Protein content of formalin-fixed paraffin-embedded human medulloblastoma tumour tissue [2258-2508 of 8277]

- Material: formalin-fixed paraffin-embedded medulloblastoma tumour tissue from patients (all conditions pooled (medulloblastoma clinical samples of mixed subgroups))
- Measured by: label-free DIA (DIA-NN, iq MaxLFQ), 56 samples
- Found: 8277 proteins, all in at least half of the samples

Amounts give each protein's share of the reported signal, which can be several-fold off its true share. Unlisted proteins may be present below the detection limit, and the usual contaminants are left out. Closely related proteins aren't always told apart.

Gene name	Name	Amount (ppm)	Seen in
PYM1	Partner of Y14 and mago	68	56/56
CNOT2	CCR4-NOT transcription complex subunit 2	68	56/56
ECHDC1	Ethylmalonyl-CoA decarboxylase	68	56/56
C11orf68	UPF0696 protein C11orf68	68	56/56
SEPTIN6	Septin-6	68	40/56
RABEP1	Rab GTPase-binding effector protein 1	68	56/56
ANXA4	Annexin A4	68	56/56
TMPO	Lamina-associated polypeptide 2, isoform alpha	68	56/56
PPCS	Phosphopantothenate--cysteine ligase	68	56/56
MARCKSL1	MARCKS-related protein	68	54/56
SUMF2	Inactive C-alpha-formylglycine-generating enzyme 2	68	56/56
CD47	Leukocyte surface antigen CD47	68	56/56
IGSF8	Immunoglobulin superfamily member 8	68	56/56
GMPPB	Mannose-1-phosphate guanylyltransferase catalytic subunit beta	68	56/56
NEK9	Serine/threonine-protein kinase Nek9	68	56/56
RPH3A	Rabphilin-3A	68	47/56
RBM22	Pre-mRNA-splicing factor RBM22	67	56/56
SLC44A2	Choline transporter-like protein 2	67	56/56
CORO7	Coronin-7	67	56/56
LYRM4	LYR motif-containing protein 4	67	55/56
FAF1	FAS-associated factor 1	67	56/56
IGBP1	Immunoglobulin-binding protein 1	67	56/56
PIP4K2C	Phosphatidylinositol 5-phosphate 4-kinase type-2 gamma	67	56/56
GTF3C2	General transcription factor 3C polypeptide 2	67	56/56
HSPBP1	Hsp70-binding protein 1	67	56/56
ATP2B4	Plasma membrane calcium-transporting ATPase 4	67	56/56
COPS7A	COP9 signalosome complex subunit 7a	67	56/56
GMPPA	Mannose-1-phosphate guanylyltransferase regulatory subunit alpha	67	56/56
EIF5B	Eukaryotic translation initiation factor 5B	67	56/56
IFT27	Intraflagellar transport protein 27 homolog	67	56/56
PON2	Serum paraoxonase/arylesterase 2	67	56/56
CRACD	Capping protein-inhibiting regulator of actin dynamics	67	56/56
SART1	U4/U6.U5 tri-snRNP-associated protein 1	67	56/56
RPL7L1	Ribosomal protein uL30-like	67	56/56
COL4A1	Collagen alpha-1(IV) chain	67	56/56
EOMES	Eomesodermin homolog	67	30/56
HDHD5	Haloacid dehalogenase-like hydrolase domain-containing 5	67	56/56
LMAN2L	VIP36-like protein	67	56/56
NACC1	Nucleus accumbens-associated protein 1	67	56/56
FKBP10	Peptidyl-prolyl cis-trans isomerase FKBP10	67	55/56
DRAP1	Dr1-associated corepressor	67	56/56
OTX2	Homeobox protein OTX2	67	46/56
AP3M1	AP-3 complex subunit mu-1	67	56/56
NEDD8	Ubiquitin-like protein NEDD8	66	56/56
PTPRD	Receptor-type tyrosine-protein phosphatase delta	66	55/56
PRRC2A	Protein PRRC2A	66	56/56
MRPL38	Large ribosomal subunit protein mL38	66	56/56
SRR	Serine racemase	66	56/56
F10	Coagulation factor X	66	54/56
DNAJB1	DnaJ homolog subfamily B member 1	66	56/56
CDC42BPB	Serine/threonine-protein kinase MRCK beta	66	56/56
MRPL41	Large ribosomal subunit protein mL41	66	56/56
ERAP1	Endoplasmic reticulum aminopeptidase 1	66	56/56
DNM3	Dynamin-3	66	53/56
RBFOX2	RNA binding protein fox-1 homolog 2	66	42/56
EFHD2	EF-hand domain-containing protein D2	66	56/56
SPON1	Spondin-1	66	56/56
SERPINF1	Pigment epithelium-derived factor	66	56/56
DPY19L3	Protein C-mannosyl-transferase DPY19L3	66	56/56
ABCF2	ATP-binding cassette sub-family F member 2	66	56/56
ARHGAP17	Rho GTPase-activating protein 17	66	56/56
PPP4R1	Serine/threonine-protein phosphatase 4 regulatory subunit 1	66	56/56
MEX3A	RNA-binding protein MEX3A	66	56/56
C2CD5	C2 domain-containing protein 5	66	56/56
PRP4K	Serine/threonine-protein kinase PRP4 homolog	66	56/56
CMTR1	Cap-specific mRNA (nucleoside-2'-O-)-methyltransferase 1	66	56/56
UBQLN4	Ubiquilin-4	66	40/56
RAB4A	Ras-related protein Rab-4A	66	56/56
PDCL	Phosducin-like protein	66	56/56
EIF2S2	Eukaryotic translation initiation factor 2 subunit 2	66	56/56
TEX10	Testis-expressed protein 10	66	56/56
ABHD12	Lysophosphatidylserine lipase ABHD12	65	56/56
TUBGCP3	Gamma-tubulin complex component 3	65	56/56
MRPS34	Small ribosomal subunit protein mS34	65	55/56
NUP188	Nucleoporin NUP188	65	56/56
PIGS	GPI-anchor transamidase component PIGS	65	56/56
DIDO1	Death-inducer obliterator 1	65	56/56
BCAS2	Pre-mRNA-splicing factor SPF27	65	56/56
OAT	Ornithine aminotransferase, mitochondrial	65	56/56
DHX38	Pre-mRNA-splicing factor ATP-dependent RNA helicase PRP16	65	56/56
CLPP	ATP-dependent Clp protease proteolytic subunit, mitochondrial	65	56/56
MVD	Diphosphomevalonate decarboxylase	65	56/56
ENGASE	Cytosolic endo-beta-N-acetylglucosaminidase	65	55/56
SKP1	S-phase kinase-associated protein 1	65	56/56
TMX3	Protein disulfide-isomerase TMX3	65	56/56
ARGLU1	Arginine and glutamate-rich protein 1	65	55/56
AQR	RNA helicase aquarius	65	56/56
SH3PXD2B	SH3 and PX domain-containing protein 2B	65	56/56
DHX16	Pre-mRNA-splicing factor ATP-dependent RNA helicase DHX16	65	56/56
PALS2	Protein PALS2	65	56/56
MRPL45	Large ribosomal subunit protein mL45	65	56/56
EPS8	Epidermal growth factor receptor kinase substrate 8	65	56/56
GTF2F2	General transcription factor IIF subunit 2	65	56/56
TP53RK	EKC/KEOPS complex subunit TP53RK	65	56/56
UBXN7	UBX domain-containing protein 7	65	56/56
GSPT1/GSPT2	Eukaryotic peptide chain release factor GTP-binding subunit ERF3A	65	56/56
TRNT1	CCA tRNA nucleotidyltransferase 1, mitochondrial	64	56/56
POLR2D	DNA-directed RNA polymerase II subunit RPB4	64	56/56
NUP88	Nuclear pore complex protein Nup88	64	56/56
DMTN	Dematin	64	56/56
CLINT1	Clathrin interactor 1	64	56/56
CSNK1D/CSNK1E	Casein kinase I isoform delta	64	56/56
ACSL3	Fatty acid CoA ligase Acsl3	64	56/56
PYCR1	Pyrroline-5-carboxylate reductase 1, mitochondrial	64	56/56
LIMA1	LIM domain and actin-binding protein 1	64	56/56
RPS6KA5	Ribosomal protein S6 kinase alpha-5	64	55/56
PACS2	Phosphofurin acidic cluster sorting protein 2	64	55/56
TAPBP	Tapasin	64	55/56
CHLSN	Protein cholesin	64	56/56
NCOR1	Nuclear receptor corepressor 1	64	56/56
RUNDC3A	RUN domain-containing protein 3A	64	56/56
NDUFA7	NADH dehydrogenase [ubiquinone] 1 alpha subcomplex subunit 7	64	56/56
APPL1	DCC-interacting protein 13-alpha	64	56/56
FAM136A	Protein FAM136A	64	56/56
XPOT	Exportin-T	64	56/56
MESD	LRP chaperone MESD	64	56/56
RAVER1	Ribonucleoprotein PTB-binding 1	64	56/56
SPEN	Msx2-interacting protein	64	56/56
PPP4C	Serine/threonine-protein phosphatase 4 catalytic subunit	64	56/56
PPA2	Inorganic pyrophosphatase 2, mitochondrial	64	56/56
DNAJC8	DnaJ homolog subfamily C member 8	63	56/56
EPHB2	Ephrin type-B receptor 2	63	56/56
DERPC	Decreased expression in renal and prostate cancer protein	63	56/56
CRBN	Protein cereblon	63	40/56
PPP2R5E	Serine/threonine-protein phosphatase 2A 56 kDa regulatory subunit epsilon isoform	63	56/56
PDP1	[Pyruvate dehydrogenase [acetyl-transferring]]-phosphatase 1, mitochondrial	63	56/56
EHD4	EH domain-containing protein 4	63	56/56
BRD1	Bromodomain-containing protein 1	63	56/56
PCYOX1L	Prenylcysteine oxidase 1-like	63	56/56
TNKS1BP1	182 kDa tankyrase-1-binding protein	63	56/56
HDHD3	Haloacid dehalogenase-like hydrolase domain-containing protein 3	63	56/56
GRSF1	G-rich sequence factor 1	63	56/56
MFN2	Mitofusin-2	63	56/56
EDC3	Enhancer of mRNA-decapping protein 3	63	56/56
JPT2	Jupiter microtubule associated homolog 2	63	55/56
CNNM3	Metal transporter CNNM3	63	56/56
PAPOLA	Poly(A) polymerase alpha	63	56/56
GATM	Glycine amidinotransferase, mitochondrial	63	56/56
NARS2	Asparaginyl-tRNA synthetase	63	56/56
OLFML3	Olfactomedin-like protein 3	63	54/56
MRPS26	Small ribosomal subunit protein mS26	63	56/56
CCDC22	Coiled-coil domain-containing protein 22	63	56/56
RBM26	RNA-binding protein 26	63	56/56
CNTNAP5	Contactin-associated protein-like 5	63	51/56
RABGAP1	Rab GTPase-activating protein 1	63	56/56
SCYL1	N-terminal kinase-like protein	63	56/56
PHAX	Phosphorylated adapter RNA export protein	63	56/56
WIPF2	WAS/WASL-interacting protein family member 2	62	56/56
ELP1	Elongator complex protein 1	62	56/56
GRIPAP1	GRIP1-associated protein 1	62	56/56
PGLYRP2	N-acetylmuramoyl-L-alanine amidase	62	55/56
CTPS1	CTP synthase 1	62	56/56
HAT1	Histone acetyltransferase type B catalytic subunit	62	55/56
SLC25A1	Tricarboxylate transport protein, mitochondrial	62	56/56
RTN3	Reticulon-3	62	56/56
SUCLG2	Succinate--CoA ligase [GDP-forming] subunit beta, mitochondrial	62	56/56
CAS1		62	46/56
AVL9	Late secretory pathway protein AVL9 homolog	62	56/56
UBE2R2	Ubiquitin-conjugating enzyme E2 R2	62	56/56
RIOX2	Ribosomal oxygenase 2	62	56/56
PML	Protein PML	62	56/56
H1-6	Histone H1t	62	47/56
USP8	Ubiquitin carboxyl-terminal hydrolase 8	62	56/56
HTT	Huntingtin	62	56/56
HINT3	Adenosine 5'-monophosphoramidase HINT3	62	39/56
MRPL23	Large ribosomal subunit protein uL23m	62	56/56
PPIL1	Peptidyl-prolyl cis-trans isomerase-like 1	62	56/56
SUPT4H1	Transcription elongation factor SPT4	62	40/56
EXOSC2	Exosome complex component RRP4	62	56/56
CPQ	Carboxypeptidase Q	62	56/56
HMOX2	Heme oxygenase 2	62	56/56
CIAO2B	Cytosolic iron-sulfur assembly component 2B	62	54/56
TSPO	Translocator protein	62	53/56
CDKN2AIP	CDKN2A-interacting protein	62	56/56
IRF2BP1	Interferon regulatory factor 2-binding protein 1	62	56/56
UNC119	Protein unc-119 homolog A	62	53/56
EXOSC10	Exosome complex component 10	62	56/56
SPARC	SPARC	62	56/56
ARMC1	Armadillo repeat-containing protein 1	62	56/56
ZC3HAV1	Zinc finger CCCH-type antiviral protein 1	62	56/56
PRAF2	PRA1 family protein 2	61	56/56
EP400	E1A-binding protein p400	61	56/56
AGK	Acylglycerol kinase, mitochondrial	61	56/56
MAN2C1	Alpha-mannosidase 2C1	61	56/56
AGT	Angiotensinogen	61	56/56
SAP30BP	SAP30-binding protein	61	56/56
RRP12	RRP12-like protein	61	56/56
VWA8	von Willebrand factor A domain-containing protein 8	61	55/56
TPM3	Tropomyosin alpha-3 chain	61	40/56
DBT	Lipoamide acyltransferase component of branched-chain alpha-keto acid dehydrogenase complex, mitochondrial	61	56/56
SEC63	Translocation protein SEC63 homolog	61	56/56
MAP7D1	MAP7 domain-containing protein 1	61	56/56
STUB1	E3 ubiquitin-protein ligase CHIP	61	56/56
ATOX1	Copper transport protein ATOX1	61	55/56
ARL1	ADP-ribosylation factor-like protein 1	61	56/56
MRPL37	Large ribosomal subunit protein mL37	61	56/56
PPP1R18	Phostensin	61	56/56
SEC23IP	SEC23-interacting protein	61	56/56
ARPC5L	Actin-related protein 2/3 complex subunit 5-like protein	61	56/56
NEDD4L	E3 ubiquitin-protein ligase NEDD4-like	61	56/56
NOMO3/NOMO1/NOMO2	BOS complex subunit NOMO3	61	56/56
KCTD15	BTB/POZ domain-containing protein KCTD15	61	56/56
RHEB	GTP-binding protein Rheb	61	56/56
ADRM1	Proteasomal ubiquitin receptor ADRM1	61	56/56
BTAF1	TATA-binding protein-associated factor 172	61	56/56
ABHD11	sn-1-specific diacylglycerol lipase ABHD11	61	56/56
FAH	Fumarylacetoacetase	61	56/56
CAS2		61	53/56
HPF1	Histone PARylation factor 1	61	56/56
CROCC	Rootletin	61	56/56
POP1	Ribonucleases P/MRP protein subunit POP1	61	56/56
TPM1	Tropomyosin alpha-1 chain	61	56/56
CDK9	Cyclin-dependent kinase 9	61	56/56
MMGT1	ER membrane protein complex subunit 5	60	55/56
COQ8A	Atypical kinase COQ8A, mitochondrial	60	56/56
TAF15	TATA-binding protein-associated factor 2N	60	56/56
PDXDC1	Pyridoxal-dependent decarboxylase domain-containing protein 1	60	56/56
ENY2	Transcription and mRNA export factor ENY2	60	56/56
INTS11	Integrator complex subunit 11	60	56/56
DPP7	Dipeptidyl peptidase 2	60	56/56
PPAT	Amidophosphoribosyltransferase	60	56/56
NTMT1	N-terminal Xaa-Pro-Lys N-methyltransferase 1	60	55/56
S100A8	Protein S100-A8	60	56/56
AGFG1	Arf-GAP domain and FG repeat-containing protein 1	60	56/56
GSK3A	Glycogen synthase kinase-3 alpha	60	55/56
GBF1	Golgi-specific brefeldin A-resistance guanine nucleotide exchange factor 1	60	56/56
NRXN1	Neurexin-1	60	52/56
CES1	Liver carboxylesterase 1	60	48/56
MAPK8IP3	C-Jun-amino-terminal kinase-interacting protein 3	60	55/56
POLR2G	DNA-directed RNA polymerase II subunit RPB7	60	56/56
FBXO22	F-box only protein 22	60	56/56
TRIM33	E3 ubiquitin-protein ligase TRIM33	60	56/56
SRRM1	Serine/arginine repetitive matrix protein 1	60	56/56
UAP1L1	UDP-N-acetylhexosamine pyrophosphorylase-like protein 1	60	56/56
CFL2	Cofilin-2	60	56/56
UBE2L3	Ubiquitin-conjugating enzyme E2 L3	60	55/56
UNC45A	Protein unc-45 homolog A	60	56/56
B3GAT3	Galactosylgalactosylxylosylprotein 3-beta-glucuronosyltransferase 3	60	56/56
F12	Coagulation factor XII	60	54/56
WDR44	WD repeat-containing protein 44	60	56/56
SAP130	Histone deacetylase complex subunit SAP130	60	56/56
IDE	Insulin-degrading enzyme	60	56/56
ATM	Serine-protein kinase ATM	60	56/56
EBF1	Transcription factor COE1	60	55/56
AHCTF1	Protein ELYS	60	56/56
DCHS1	Protocadherin-16	60	55/56
ATP6AP1	V-type proton ATPase subunit S1	60	56/56
GBA1	Lysosomal acid glucosylceramidase	60	56/56
SEZ6L2	Seizure 6-like protein 2	60	56/56
PCK2	Phosphoenolpyruvate carboxykinase [GTP], mitochondrial	59	54/56
SEZ6	Seizure protein 6 homolog	59	46/56